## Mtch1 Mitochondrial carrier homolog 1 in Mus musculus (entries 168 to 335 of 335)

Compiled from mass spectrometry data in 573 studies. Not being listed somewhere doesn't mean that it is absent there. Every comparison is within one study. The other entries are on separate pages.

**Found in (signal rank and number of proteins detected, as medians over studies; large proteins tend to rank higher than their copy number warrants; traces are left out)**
  immortalized bone marrow-derived macrophages: #2900 of 6300 (1 study)
  pericytes: #2600 of 5000 (1 study)
  muscle-tendon junction: #2100 of 3400 (1 study)
  cortical neurons (Mus musculus with West Nile virus): #2600 of 4800 (1 study)
  Paneth cells: #2500 of 4600 (1 study)
  ileum: #2900 of 6100 (1 study)
  Paneth cells (Mus musculus with Salmonella enterica): #2500 of 4600 (1 study)
  cortical thymic epithelial cells: #2000 of 2900 (1 study)
  immortalized macrophages: #2600 of 4900 (1 study)
  intestine: #3300 of 7800 (2 studies, 2900 to 3800)
  pancreas: #3300 of 7400 (2 studies, 2800 to 3800)
  paw skin: #3200 of 6900 (2 studies, 3000 to 3300)
  CLU177 cells: #2400 of 4100 (1 study)
  CD8+ T cells: #3100 of 6700 (7 studies, 1000 to 4200)
  γδT17 cells: #3000 of 6100 (1 study)
  liver sinusoidal endothelial cells: #3100 of 6500 (1 study)
  blood progenitor cells: #3500 of 8300 (1 study)
  pancreatic cancer organoids: #2700 of 5100 (1 study)
  spleen B cells: #3000 of 5900 (2 studies, 2800 to 3100)
  natural killer cells: #2600 of 4600 (1 study)
  Ba/F3 cells: #2800 of 5300 (2 studies, 2200 to 3400)
  activated B cells: #3400 of 7800 (2 studies)
  N9 microglia: #3100 of 6300 (1 study)
  gastruloids: #2900 of 5500 (1 study)
  colon epithelium (Mus musculus with Citrobacter rodentium): #3100 of 6300 (1 study)
  epididymal white adipose tissue: #3000 of 5500 (4 studies, 2100 to 3500)
  colon (Mus musculus with Citrobacter rodentium): #2800 of 4700 (1 study)
  reprogrammed hepatocytes: #2500 of 3800 (1 study)
  lung neutrophils: #2500 of 3800 (1 study)
  liver endothelial cells: #2600 of 4100 (1 study)
  nucleus pulposus: #2700 of 4300 (1 study)
  cytotoxic T cells: #3500 of 6700 (4 studies, 2100 to 4600)
  bone marrow: #3700 of 7600 (2 studies, 3700 to 3800)
  hematopoietic progenitor cells: #3500 of 6600 (1 study)
  Th17 cells: #3500 of 6000 (1 study)
  B cells: #3700 of 7000 (2 studies, 3700 to 3800)
  neocortex: #3200 of 5100 (1 study)
  spermatogonia: #3500 of 5900 (2 studies, 1800 to 5100)
  CD4+ T cells: #3800 of 7100 (5 studies, 3100 to 4500)
  mast cells: #3700 of 6600 (1 study)
  T cells: #3700 of 6800 (2 studies, 3400 to 4100)
  naive CD4+ T cells: #3100 of 4500 (1 study)
  marginal zone B cells: #3200 of 4900 (1 study)
  splenic marginal zone B cells: #3200 of 4900 (1 study)
  ML-1 cells: #3900 of 7000 (1 study)
  Th2 cells: #3900 of 7100 (1 study)
  MutuDC cells: #3800 of 6400 (1 study)
  peritoneal macrophages: #4000 of 6800 (1 study)
  MH22a cells: #3800 of 6300 (1 study)
  midbrain: #3500 of 5100 (1 study)
  mIMCD3 cells: #3700 of 5400 (1 study)
  CGR8 cells: #3800 of 6000 (1 study)
  small cell lung cancer cells: #3800 of 5700 (1 study)
  lung adenocarcinoma cells: #3700 of 5500 (1 study)
  diaphragm: #4100 of 6100 (1 study)
  pancreatic cancer cells: #4400 of 7100 (1 study)
  blood myeloid cells: #4100 of 6000 (1 study)
  lymph node T cells: #4400 of 7000 (1 study)
  hippocampal graft (Homo sapiens with Mus musculus): #5200 of 7600 (1 study)

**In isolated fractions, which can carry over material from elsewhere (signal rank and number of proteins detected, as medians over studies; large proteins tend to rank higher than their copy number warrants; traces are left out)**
  C2C12 cells, nucleus: #280 of 5800 (1 study)
  hippocampus, autophagic vesicles: #190 of 1800 (1 study)
  B16-F10 cells, protein aggregates: #170 of 1400 (1 study)
  prefrontal cortex, synaptic membranes: #300 of 3100 (1 study)
  lung, integral membranes: #370 of 2200 (1 study)
  cortical neuron soma, soma: #610 of 5800 (1 study)
  striatum, synaptic membranes: #440 of 2700 (2 studies, 380 to 500)
  hippocampus, synaptic membranes: #470 of 2900 (1 study)
  brain, membranes: #560 of 3900 (3 studies, 530 to 700)
  brain, synaptic vesicles: #520 of 3100 (1 study)
  hippocampus, synaptosomes: #650 of 4800 (5 studies, 470 to 1300)
  retina, membranes: #490 of 2600 (2 studies, 310 to 670)
  cerebral cortex, synaptosomes: #810 of 6400 (2 studies, 660 to 960)
  frontal cortex, synaptosomes: #560 of 3000 (1 study)
  brown adipose tissue, mitochondria: #400 of 1500 (3 studies, 350 to 460)
  mesothelial cells, membranes: #800 of 6000 (1 study)
  brown adipocytes, mitochondria: #590 of 3200 (1 study)
  cerebral cortex, synaptoneurosomes: #970 of 8600 (1 study)
  kidney, integral membranes: #460 of 1700 (1 study)
  neocortex, polysomes: #490 of 2000 (1 study)
  brain, mitochondria: #540 of 2400 (3 studies, 540 to 550)
  forebrain, integral membranes: #500 of 1900 (1 study)
  GT1-7 cells, mitochondria: #670 of 3400 (1 study)
  kidney, mitochondria: #460 of 1600 (1 study)
  cortical neuron neurites, neurites: #800 of 4500 (1 study)
  urinary bladder, integral membranes: #520 of 1800 (1 study)
  hippocampus, P2 membrane fraction: #650 of 2900 (1 study)
  spinal cord, insoluble fraction: #750 of 3800 (1 study)
  spleen, integral membranes: #590 of 2200 (1 study)
  heart, mitochondria: #710 of 3000 (1 study)
  synaptosomes: #730 of 3000 (1 study)
  heart, decellularized extracellular matrix: #740 of 2600 (1 study)
  striatum, synaptosomes: #1300 of 7800 (1 study)
  heart, membranes: #960 of 3800 (2 studies, 460 to 1500)
  cerebellum, synaptic membranes: #880 of 3000 (1 study)
  brain microvessels, microvascular fragments: #1600 of 9100 (1 study)
  brain, synaptoneurosomes: #1200 of 4300 (1 study)
  liver, cytoplasm: #1600 of 6600 (1 study)
  small intestinal epithelial cells, membranes: #1600 of 6400 (1 study)
  bone marrow, membranes: #1900 of 8500 (1 study)
  cerebral cortex, cytosol: #2100 of 8200 (1 study)
  C2C12 cells, cytoplasm: #2100 of 6900 (1 study)

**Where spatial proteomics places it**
  mitochondrion: cortical neurons, liver, E14TG2a cells

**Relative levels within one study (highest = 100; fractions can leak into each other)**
  right ventricle 100, right atrium 94, left atrium 84, left ventricle 41
  podocytes 100, glomerular endothelial cells 36, mesangial cells 36
  kidney 100, brain 97, liver 42
  kidney 100, lung 29, thymus 10, spleen 7
  cultured microglia 100, microglia 79, BV-2 cells 48
  brain 100, lung 50, heart 38, stomach 28, down to liver 11
  dorsal spinal cord 100, dorsal root ganglion 70, sciatic nerve 36, paw skin 10
  fractions of 4T1 cells: blebbisomes 100, motile vesicles 59, 2800 g pellet 34, large extracellular vesicles 9, down to small extracellular vesicles 2

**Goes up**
  Compound 27 Elovl1 inhibitor (7 days) vs vehicle, in membrane fraction of bone marrow cells from INR leukemic mice co-cultured with bone marrow endothelial cells: 2-fold (n=3)
  cold (6 °C) for 3 days vs thermoneutrality (30 °C), in crude mitochondrial fraction from brown adipose tissue of adult mice: quantified only in cold 3 d (n=3)
  cold (6 °C) for 7 days vs thermoneutrality (30 °C), in crude mitochondrial fraction from brown adipose tissue of adult mice: quantified only in cold 7 d (n=3)
  CYLD-deficient vs wild-type, day 3 of reprogramming, in mouse embryonic fibroblasts and early iPSC colonies during reprogramming with Yamanaka factors: 1.9-fold (n=3)
  CYLD-deficient vs wild-type, day 4 of reprogramming, in mouse embryonic fibroblasts and early iPSC colonies during reprogramming with Yamanaka factors: 1.6-fold (n=3)
  Elp3 knockout vs control, both DMSO, in mouse EPP2 pancreatic cancer cells with doxycycline-induced Cas9: 1.8-fold (n=5)
  Ctu1 knockout vs control, both with 50 nM rapamycin, in mouse EPP2 pancreatic cancer cells with doxycycline-induced Cas9: 1.7-fold (n=5)
  50 nM rapamycin (40 h) vs DMSO in Ctu1 knockout cells, in mouse EPP2 pancreatic cancer cells with doxycycline-induced Cas9: 1.7-fold (n=5)
  50 nM rapamycin (40 h) vs DMSO in Elp3 knockout cells, in mouse EPP2 pancreatic cancer cells with doxycycline-induced Cas9: 1.5-fold (n=5)
  120 h vs 0 h, in mouse embryonic stem cell-derived gastruloids: 1.6-fold (n=3)
  4 weeks vs 1 week of age, in kidney of C57BL/6J mice: 1.6-fold (n=10)
  postnatal day 5 vs day 2, in oocytes isolated from mouse ovaries: 1.9-fold (n=6)
  rd10 retinal degeneration vs wild type, in retinas of young adult C57BL/6J mice raised in the dark until P28 then in cyclic light: 1.8-fold (n=6)
  hypoxia vs normoxia, wild type, in murine T cells: 3-fold (n=4)
  NHWD870 (4 mg/kg, 3 weeks) vs untreated, in testis of six-week-old male C57 mice: 1.6-fold (n=3)

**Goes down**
  activated vs naive, in primary B cells from mouse lymph nodes: 1.8-fold (n=3)
  TLR9 ligand added vs none, in wild-type B cells stimulated with anti-IgM and anti-CD40, in splenic CD23+ B cells from mice, purified and stimulated in vitro: 1.9-fold (n=4)
  TLR9 ligand added vs none, in Rock1 knockout B cells stimulated with anti-IgM and anti-CD40, in splenic CD23+ B cells from mice, purified and stimulated in vitro: 1.9-fold (n=4)
  blastocyst vs full-grown oocyte, in blastocysts from C57BL/6J female x PWK/PhJ male mice, cultured in vitro from 8-cell embryos vs full-grown oocytes of C57BL/6J female mice: 8.2-fold (n=2)
  wild-type C. rodentium-attached cells (6 dpi) vs uninfected, in EpCAM+ colonic epithelial cells sorted from distal colon of C57BL/6 mice: 1.8-fold (n=3)
  CRM12 C. rodentium-attached cells (6 dpi) vs uninfected, in EpCAM+ colonic epithelial cells sorted from distal colon of C57BL/6 mice: 1.6-fold (n=3)
  epiblast-like stem cells (72 h) vs 2iL ground state, in mouse E14Tg2a embryonic stem cells: 1.9-fold (n=3)
  2iL to serum/LIF for 3 days vs 2iL, in mouse E14Tg2a embryonic stem cells: 1.7-fold (n=3)
  2iL to serum/LIF for 7 days vs 2iL, in mouse E14Tg2a embryonic stem cells: 1.6-fold (n=3)
  CHIR99021 only (PD0325901 withdrawn) for 3 days vs 2iL, in mouse E14Tg2a embryonic stem cells: quantified only in 2iL control (n=3)
  48 h vs 0 h, in mouse embryonic stem cell-derived gastruloids: 1.5-fold (n=3)
  Ssbp1 knockout vs control, in ultrapure mitochondria isolated from hearts of 17-week-old mice: 1.6-fold (n=5)
  Mterf4 knockout vs control, in Percoll-purified mitochondria from hearts of mice: 2.3-fold (n=4)
  Rbm20 P635L knock-in vs wild type, in NP-40 soluble fraction of left ventricles of 14-17 week old mice: 1.5-fold (n=6)
  Rbm20 R636Q knock-in vs wild type, in NP-40 soluble fraction of left ventricles of 14-17 week old mice: 1.6-fold (n=6)
  LPS (6 h) vs untreated, in immortalized mouse macrophages (wild type): 2-fold (n=3)
  wild-type Citrobacter rodentium infection vs uninfected, in intestinal epithelial cells isolated from the colon of mice: 1.4-fold (n=2)
  DEN-induced tumor vs saline-treated liver, in mitochondria isolated from liver of adult C3H/HeJ mice: 2.4-fold (n=8)
  CDAHFD vs regular chow, in liver of mice: 1.7-fold (n=6)
  high-fat diet vs normal chow diet, in liver of mice: 1.6-fold (n=8)
  4F mini-oocytes (day 21) vs in vivo fully grown oocytes, in oocyte-like cells (mini-oocytes) induced in culture from mouse embryonic stem cells vs fully grown oocytes collected from ovaries of mice: 16-fold (n=3)
  8F mini-oocytes (day 21) vs in vivo fully grown oocytes, in oocyte-like cells (mini-oocytes) induced in culture from mouse embryonic stem cells vs fully grown oocytes collected from ovaries of mice: 6.8-fold (n=3)
  LPS vs untreated, in ROSA control knockout cells, in RAW264.7-Dox-Cas9 mouse macrophage cells with Cas9 induced by doxycycline: 2.4-fold (n=3)
  Pkp2 conditional knockout vs control, in right ventricle of mice: 1.7-fold (n=5)

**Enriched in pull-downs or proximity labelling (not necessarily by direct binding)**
  astrocyte TurboID endfoot pull-down vs tdTomato control pull-down, both PBS-injected, in streptavidin pull-downs of biotinylated proteins from isolated cortical blood vessels of adult mice with astrocyte-specific AAV expression: 2.8-fold (n=3)
  astrocyte TurboID endfoot pull-down vs tdTomato control pull-down, both LPS-injected, in streptavidin pull-downs of biotinylated proteins from isolated cortical blood vessels of adult mice with astrocyte-specific AAV expression: 4.6-fold (n=3)
  Myc-BirA*-TRIM9 deltaRING pull-down vs Myc-BirA* alone, in streptavidin pull-downs of biotinylated proteins from cultured mouse embryonic cortical neurons: 2.5-fold (n=2)
  Myc-BirA*-TRIM67 deltaRING pull-down vs Myc-BirA* alone, in streptavidin pull-downs of biotinylated proteins from cultured mouse embryonic cortical neurons: 2.1-fold (n=2)
  microcystin-LR beads vs empty beads, double knockout cells, in microcystin-LR bead pull-downs from mouse embryonic fibroblasts: 4.7-fold (n=3)
  photocatalyst CAT-S labeling vs no-catalyst control, in streptavidin pull-downs of mitochondrial proximity-labeled proteins from dissociated kidney cells of healthy C57BL/6 mice: 2.5-fold (n=3)

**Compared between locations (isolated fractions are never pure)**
  MoVes vs small EVs, in extracellular vesicles from mouse 4T1 breast cancer cells: 36-fold higher (n=3)
  MoVes vs large EVs, in extracellular vesicles from mouse 4T1 breast cancer cells: 5.9-fold higher (n=3)
  cerebellum vs hippocampus, males, in Mus musculus synaptic membranes: 2.1-fold lower (n=4)
  left atrium vs left ventricle, in heart tissue of mice: 2-fold higher (n=3)
  liver vs kidney, in Mus musculus: 1.7-fold lower (n=4)
  liver vs brain, in Mus musculus: 2.3-fold lower (n=2)
  liver vs brain, in Mus musculus: 1.4-fold lower (n=2)
  lung vs kidney, in Mus musculus: 3.9-fold lower (n=3)
  podocytes vs endothelial cells, in Mus musculus: 2.7-fold higher (n=5)
  outer nuclear layer vs photoreceptor segments, in control mice, in Mus musculus: 3.6-fold lower (n=6)

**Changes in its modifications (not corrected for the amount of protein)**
  S381 phosphorylation (Q791T5): Fgfr2 lacking exon 18 overexpression vs GFP, in mouse NMuMG mammary epithelial cells stably expressing the indicated construct: quantified only in GFP control (n=4)
  S381 phosphorylation (Q791T5): Fgfr2 lacking exon 18 vs full-length Fgfr2, in mouse NMuMG mammary epithelial cells stably expressing the indicated construct: quantified only in Fgfr2-FL (n=4)
  S61 phosphorylation (Q791T5): high KCl (56 mM, 5 min) vs low KCl (5.6 mM, 5 min), in cultured hippocampal neurons from mouse embryos (DIV21): 2.1-fold higher (n=4)